Zea mays ZEAMMB73_Zm00001d002326 Adenosylmethionine aminotransferase1

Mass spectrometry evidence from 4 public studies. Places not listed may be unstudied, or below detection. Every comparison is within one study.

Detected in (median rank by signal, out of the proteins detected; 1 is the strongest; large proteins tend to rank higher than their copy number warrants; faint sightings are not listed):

root | no. 940 of 3700 (2 studies, 620 to 1300)
root (Zea mays with Herbaspirillum seropedicae) | no. 680 of 1000 (1 study)
leaf | no. 890 of 1700 (1 study)